**PM22 (Seed maturation protein PM22), Glycine max**

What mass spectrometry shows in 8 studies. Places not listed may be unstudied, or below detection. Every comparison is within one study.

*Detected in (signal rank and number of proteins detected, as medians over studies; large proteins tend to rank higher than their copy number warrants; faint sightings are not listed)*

• alternative protein food [no. 72 of 4300 (1 study)]
• miso (microbial community with Glycine max) [no. 51 of 1200 (1 study)]
• tofu [no. 57 of 1300 (1 study)]
• tempeh (microbial community with Glycine max) [no. 54 of 1100 (1 study)]
• seed [no. 80 of 1800 (2 studies, 69 to 91)]
• soy milk [no. 53 of 160 (1 study)]
• radicle [no. 960 of 3100 (1 study)]
• root [no. 2700 of 5500 (1 study)]

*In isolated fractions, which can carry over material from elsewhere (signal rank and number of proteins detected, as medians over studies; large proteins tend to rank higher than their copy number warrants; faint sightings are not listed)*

• seed, protein isolate [no. 34 of 220 (1 study)]

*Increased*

• 50 mM CaCl2 vs water, in radicles of germinating soybean seeds: 2.5× (n=3)
• flooding (2 days) vs non-flooded, in mutant line, in roots including hypocotyl of 4-day-old soybean seedlings, flooding-tolerant mutant line: 2.2× (n=3)